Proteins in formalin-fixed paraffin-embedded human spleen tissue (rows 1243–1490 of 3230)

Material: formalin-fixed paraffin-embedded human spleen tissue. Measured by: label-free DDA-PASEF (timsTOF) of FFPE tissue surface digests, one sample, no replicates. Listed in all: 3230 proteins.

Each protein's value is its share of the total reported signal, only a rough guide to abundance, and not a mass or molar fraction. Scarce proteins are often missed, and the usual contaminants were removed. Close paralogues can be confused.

Rank	Symbol	Protein name	Abundance (ppm)
1243	NPEPPS	Puromycin-sensitive aminopeptidase	68
1244	LSM14A	Protein LSM14 homolog A	68
1245	ADIRF	Adipogenesis regulatory factor	68
1246	SEC31A	Protein transport protein Sec31A	68
1247	KHDRBS2	KH domain-containing, RNA-binding, signal transduction-associated protein 2	68
1248	CYFIP1	Cytoplasmic FMR1-interacting protein 1	68
1249	CLTB	Clathrin light chain B	68
1250	CXCL13	C-X-C motif chemokine 13	68
1251	CDKN2AIP	CDKN2A-interacting protein	67
1252	VAMP8	Vesicle-associated membrane protein 8	67
1253	RCC1	Regulator of chromosome condensation	67
1254	CCDC88B	Coiled-coil domain-containing protein 88B	67
1255	MOGS	Mannosyl-oligosaccharide glucosidase	67
1256	GATAD2A	Transcriptional repressor p66-alpha	67
1257	ALDH16A1	Aldehyde dehydrogenase family 16 member A1	67
1258	SF3B3	Splicing factor 3B subunit 3	67
1259	ZNF207	BUB3-interacting and GLEBS motif-containing protein ZNF207	66
1260	KHDRBS3	KH domain-containing, RNA-binding, signal transduction-associated protein 3	66
1261	PLRG1	Pleiotropic regulator 1	66
1262	ASPH	Aspartyl/asparaginyl beta-hydroxylase	66
1263	CHCHD3	MICOS complex subunit MIC19	66
1264	EIF5B	Eukaryotic translation initiation factor 5B	66
1265	LMOD1	Leiomodin-1	66
1266	CHD5	Chromodomain-helicase-DNA-binding protein 5	66
1267	ITSN2	Intersectin-2	66
1268	VAPB	Vesicle-associated membrane protein-associated protein B/C	65
1269	COPG1	Coatomer subunit gamma-1	65
1270	DDI2	Protein DDI1 homolog 2	65
1271	FGD5	FYVE, RhoGEF and PH domain-containing protein 5	65
1272	SDCBP	Syntenin-1	65
1273	ACADM	Medium-chain specific acyl-CoA dehydrogenase, mitochondrial	65
1274	PDS5B	Sister chromatid cohesion protein PDS5 homolog B	64
1275	PLCG2	1-phosphatidylinositol 4,5-bisphosphate phosphodiesterase gamma-2	64
1276	DNM1	Dynamin-1	64
1277	CACNA2D1	Voltage-dependent calcium channel subunit alpha-2/delta-1	64
1278	CAVIN3	Caveolae-associated protein 3	64
1279	DDX21	Nucleolar RNA helicase 2	64
1280	GSDMD	Gasdermin-D	64
1281	UBA2	SUMO-activating enzyme subunit 2	64
1282	DAB2	Disabled homolog 2	64
1283	ATP5PD	ATP synthase peripheral stalk subunit d, mitochondrial	64
1284	SERPING1	Plasma protease C1 inhibitor	64
1285	EIF1	Eukaryotic translation initiation factor 1	64
1286	PSMA3	Proteasome subunit alpha type-3	63
1287	NAPA	Alpha-soluble NSF attachment protein	63
1288	COPA	Coatomer subunit alpha	63
1289	GNA13	Guanine nucleotide-binding protein subunit alpha-13	63
1290	ETFA	Electron transfer flavoprotein subunit alpha, mitochondrial	63
1291	PSMA8	Proteasome subunit alpha-type 8	63
1292	TRAM1	Translocating chain-associated membrane protein 1	63
1293	SORD	Sorbitol dehydrogenase	63
1294	CTSZ	Cathepsin Z	63
1295	PXN	Paxillin	63
1296	YBX3	Y-box-binding protein 3	63
1297	CHMP4B	Charged multivesicular body protein 4b	63
1298	SNU13	NHP2-like protein 1	62
1299	MBD2	Methyl-CpG-binding domain protein 2	62
1300	NUDC	Nuclear migration protein nudC	62
1301	KANK3	KN motif and ankyrin repeat domain-containing protein 3	62
1302	MAN2B1	Lysosomal alpha-mannosidase	62
1303	EDC4	Enhancer of mRNA-decapping protein 4	62
1304	CAPRIN1	Caprin-1	62
1305	TFAM	Transcription factor A, mitochondrial	62
1306	GSS	Glutathione synthetase	62
1307	XPNPEP1	Xaa-Pro aminopeptidase 1	62
1308	CROCC	Rootletin	62
1309	PEA15	Astrocytic phosphoprotein PEA-15	62
1310	SMCHD1	Structural maintenance of chromosomes flexible hinge domain-containing protein 1	62
1311	GIPC2	PDZ domain-containing protein GIPC2	61
1312	BTF3	Transcription factor BTF3	61
1313	IMPDH2	Inosine-5'-monophosphate dehydrogenase 2	61
1314	LILRB2	Leukocyte immunoglobulin-like receptor subfamily B member 2	61
1315	IFIT3	Interferon-induced protein with tetratricopeptide repeats 3	61
1316	CGGBP1	CGG triplet repeat-binding protein 1	61
1317	CYBRD1	Plasma membrane ascorbate-dependent reductase CYBRD1	61
1318	TMT1A	Thiol S-methyltransferase TMT1A	61
1319	HAGH	Hydroxyacylglutathione hydrolase, mitochondrial	61
1320	UBE2V2	Ubiquitin-conjugating enzyme E2 variant 2	61
1321	ZCCHC8	Zinc finger CCHC domain-containing protein 8	61
1322	GFUS	GDP-L-fucose synthase	60
1323	WASHC2A	WASH complex subunit 2A	60
1324	MOB1A	MOB kinase activator 1A	60
1325	MOB1B	MOB kinase activator 1B	60
1326	TMED10	Transmembrane emp24 domain-containing protein 10	60
1327	PHLPP1	PH domain leucine-rich repeat-containing protein phosphatase 1	60
1328	SYMPK	Symplekin	60
1329	CRYZ	Quinone oxidoreductase	60
1330	NIT2	Omega-amidase NIT2	60
1331	SRSF6	Serine/arginine-rich splicing factor 6	60
1332	PSMC2	26S proteasome regulatory subunit 7	60
1333	MAD1L1	Mitotic spindle assembly checkpoint protein MAD1	60
1334	GLUD2	Glutamate dehydrogenase 2, mitochondrial	59
1335	AARS1	Alanine--tRNA ligase, cytoplasmic	59
1336	ACAT1	Acetyl-CoA acetyltransferase, mitochondrial	59
1337	OLA1	Obg-like ATPase 1	59
1338	PSMB10	Proteasome subunit beta type-10	59
1339	DPYD	Dihydropyrimidine dehydrogenase [NADP(+)]	59
1340	GALK1	Galactokinase	59
1341	AFAP1L2	Actin filament-associated protein 1-like 2	59
1342	INPP5D	Phosphatidylinositol 3,4,5-trisphosphate 5-phosphatase 1	59
1343	ASPSCR1	Tether containing UBX domain for GLUT4	58
1344	PCNA	Proliferating cell nuclear antigen	58
1345	DDX27	Probable ATP-dependent RNA helicase DDX27	58
1346	GNAS	Guanine nucleotide-binding protein G(s) subunit alpha isoforms XLas	58
1347	STAU1	Double-stranded RNA-binding protein Staufen homolog 1	58
1348	ATP6V1G1	V-type proton ATPase subunit G 1	58
1349	COPB1	Coatomer subunit beta	58
1350	C11orf98	Uncharacterized protein C11orf98	58
1351	DDOST	Dolichyl-diphosphooligosaccharide--protein glycosyltransferase 48 kDa subunit	58
1352	IGFBP7	Insulin-like growth factor-binding protein 7	58
1353	CHAMP1	Chromosome alignment-maintaining phosphoprotein 1	57
1354	GRIPAP1	GRIP1-associated protein 1	57
1355	HDAC2	Histone deacetylase 2	57
1356	ADO	2-aminoethanethiol dioxygenase	57
1357	BUB3	Mitotic checkpoint protein BUB3	57
1358	CD2BP2	CD2 antigen cytoplasmic tail-binding protein 2	57
1359	ABLIM2	Actin-binding LIM protein 2	57
1360	SDF2L1	Stromal cell-derived factor 2-like protein 1	57
1361	PDLIM4	PDZ and LIM domain protein 4	57
1362	TNXA	Putative tenascin-XA	57
1363	CSTB	Cystatin-B	56
1364	FHL1	Four and a half LIM domains protein 1	56
1365	PDLIM3	PDZ and LIM domain protein 3	56
1366	H1-1	Histone H1.1	56
1367	PDCD6	Programmed cell death protein 6	56
1368	PHIP	PH-interacting protein	56
1369	GBP2	Guanylate-binding protein 2	56
1370	ITGA2	Integrin alpha-2	56
1371	DNM3	Dynamin-3	56
1372	COPE	Coatomer subunit epsilon	56
1373	NPEPPSL1	Puromycin-sensitive aminopeptidase-like protein	56
1374	SPCS2	Signal peptidase complex subunit 2	56
1375	DR1	Protein Dr1	56
1376	GGT5	Glutathione hydrolase 5 proenzyme	55
1377	ITSN1	Intersectin-1	55
1378	RAP1B	Ras-related protein Rap-1b	55
1379	SRP72	Signal recognition particle subunit SRP72	55
1380	NUP35	Nucleoporin NUP35	55
1381	RBMX	RNA-binding motif protein, X chromosome	55
1382	MAVS	Mitochondrial antiviral-signaling protein	55
1383	ACAP1	Arf-GAP with coiled-coil, ANK repeat and PH domain-containing protein 1	55
1384	ZC3H13	Zinc finger CCCH domain-containing protein 13	55
1385	KRT8	Keratin, type II cytoskeletal 8	55
1386	EPHX1	Epoxide hydrolase 1	55
1387	SUPT6H	Transcription elongation factor SPT6	55
1388	APP	Amyloid-beta precursor protein	55
1389	MAPRE2	Microtubule-associated protein RP/EB family member 2	55
1390	SQOR	Sulfide:quinone oxidoreductase, mitochondrial	54
1391	USP8	Ubiquitin carboxyl-terminal hydrolase 8	54
1392	TBCA	Tubulin-specific chaperone A	54
1393	PFDN2	Prefoldin subunit 2	54
1394	OTUB1	Ubiquitin thioesterase OTUB1	54
1395	PAFAH1B1	Platelet-activating factor acetylhydrolase IB subunit beta	54
1396	EIF1AY	Eukaryotic translation initiation factor 1A, Y-chromosomal	54
1397	PSMF1	Proteasome inhibitor PI31 subunit	54
1398	LIN7C	Protein lin-7 homolog C	54
1399	CCT7	T-complex protein 1 subunit eta	54
1400	FERMT2	Fermitin family homolog 2	54
1401	EXOSC4	Exosome complex component RRP41	54
1402	RPL38	Large ribosomal subunit protein eL38	53
1403	CDC42SE2	CDC42 small effector protein 2	53
1404	DUSP3	Dual specificity protein phosphatase 3	53
1405	EIF3E	Eukaryotic translation initiation factor 3 subunit E	53
1406	SRSF11	Serine/arginine-rich splicing factor 11	53
1407	ECH1	Delta(3,5)-Delta(2,4)-dienoyl-CoA isomerase, mitochondrial	53
1408	CTSB	Cathepsin B	53
1409	SNRPB2	U2 small nuclear ribonucleoprotein B''	53
1410	DOCK11	Dedicator of cytokinesis protein 11	53
1411	LRRC59	Leucine-rich repeat-containing protein 59	53
1412	IKZF1	DNA-binding protein Ikaros	52
1413	TBC1D5	TBC1 domain family member 5	52
1414	ESAM	Endothelial cell-selective adhesion molecule	52
1415	DCXR	L-xylulose reductase	52
1416	TRIOBP	TRIO and F-actin-binding protein	52
1417	PARVA	Alpha-parvin	52
1418	DFFA	DNA fragmentation factor subunit alpha	51
1419	BAG3	BAG family molecular chaperone regulator 3	51
1420	STIM1	Stromal interaction molecule 1	51
1421	BAG6	Large proline-rich protein BAG6	51
1422	RRS1	Ribosome biogenesis regulatory protein homolog	51
1423	HTATSF1	17S U2 SnRNP complex component HTATSF1	51
1424	ATP6V1H	V-type proton ATPase subunit H	51
1425	PFKP	ATP-dependent 6-phosphofructokinase, platelet type	51
1426	PPP2CA	Serine/threonine-protein phosphatase 2A catalytic subunit alpha isoform	51
1427	EML2	Echinoderm microtubule-associated protein-like 2	51
1428	GCLC	Glutamate--cysteine ligase catalytic subunit	51
1429	HGS	Hepatocyte growth factor-regulated tyrosine kinase substrate	51
1430	UBXN1	UBX domain-containing protein 1	51
1431	PKN1	Serine/threonine-protein kinase N1	51
1432	DOK2	Docking protein 2	50
1433	ADGRE5	Adhesion G protein-coupled receptor E5	50
1434	RAD23B	UV excision repair protein RAD23 homolog B	50
1435	CSTF2	Cleavage stimulation factor subunit 2	50
1436	PGM1	Phosphoglucomutase-1	50
1437	BST1	ADP-ribosyl cyclase/cyclic ADP-ribose hydrolase 2	50
1438	PPM1A	Protein phosphatase 1A	50
1439	EFTUD2	116 kDa U5 small nuclear ribonucleoprotein component	50
1440	DNAJC9	DnaJ homolog subfamily C member 9	50
1441	NDUFB9	NADH dehydrogenase [ubiquinone] 1 beta subcomplex subunit 9	50
1442	ARCN1	Coatomer subunit delta	50
1443	RABL6	Rab-like protein 6	50
1444	HSPH1	Heat shock protein 105 kDa	50
1445	GOLIM4	Golgi integral membrane protein 4	50
1446	NRAS	GTPase NRas	50
1447	PADI4	Protein-arginine deiminase type-4	49
1448	FLI1	Friend leukemia integration 1 transcription factor	49
1449	FKBP2	Peptidyl-prolyl cis-trans isomerase FKBP2	49
1450	KIF13B	Kinesin-like protein KIF13B	49
1451	VTI1B	Vesicle transport through interaction with t-SNAREs homolog 1B	49
1452	ATP1A2	Sodium/potassium-transporting ATPase subunit alpha-2	49
1453	CKAP5	Cytoskeleton-associated protein 5	49
1454	SMARCE1	SWI/SNF-related matrix-associated actin-dependent regulator of chromatin subfamily E member 1	49
1455	SIPA1	Signal-induced proliferation-associated protein 1	49
1456	MAT2B	Methionine adenosyltransferase 2 subunit beta	49
1457	DIP2B	Disco-interacting protein 2 homolog B	49
1458	NDUFB4	NADH dehydrogenase [ubiquinone] 1 beta subcomplex subunit 4	49
1459	GSTK1	Glutathione S-transferase kappa 1	49
1460	NDUFA12	NADH dehydrogenase [ubiquinone] 1 alpha subcomplex subunit 12	49
1461	TBCB	Tubulin-folding cofactor B	49
1462	TWF1	Twinfilin-1	48
1463	ADPRS	ADP-ribosylhydrolase ARH3	48
1464	PABPC4	Polyadenylate-binding protein 4	48
1465	IK	Protein Red	48
1466	DNAJB11	DnaJ homolog subfamily B member 11	48
1467	POTEKP	Putative beta-actin-like protein 3	48
1468	RO60	RNA-binding protein RO60	48
1469	UBA6	Ubiquitin-like modifier-activating enzyme 6	48
1470	HNRNPH2	Heterogeneous nuclear ribonucleoprotein H2	48
1471	ITIH4	Inter-alpha-trypsin inhibitor heavy chain H4	48
1472	TCEAL3	Transcription elongation factor A protein-like 3	48
1473	U2AF1	Splicing factor U2AF 35 kDa subunit	48
1474	U2SURP	U2 snRNP-associated SURP motif-containing protein	47
1475	ACP2	Lysosomal acid phosphatase	47
1476	HBZ	Hemoglobin subunit zeta	47
1477	DNAJA1	DnaJ homolog subfamily A member 1	47
1478	EML3	Echinoderm microtubule-associated protein-like 3	47
1479	EIF2A	Eukaryotic translation initiation factor 2A	47
1480	MFAP1	Microfibrillar-associated protein 1	47
1481	ESYT2	Extended synaptotagmin-2	47
1482	CLIC4	Chloride intracellular channel protein 4	47
1483	HSP90AA2P	Heat shock protein HSP 90-alpha A2	47
1484	RTF1	RNA polymerase-associated protein RTF1 homolog	47
1485	PIK3AP1	Phosphoinositide 3-kinase adapter protein 1	47
1486	DEF6	Differentially expressed in FDCP 6 homolog	47
1487	RGS19	Regulator of G-protein signaling 19	47
1488	CRTC2	CREB-regulated transcription coactivator 2	46
1489	PRKCD	Protein kinase C delta type	46
1490	TBCC	Tubulin-specific chaperone C	46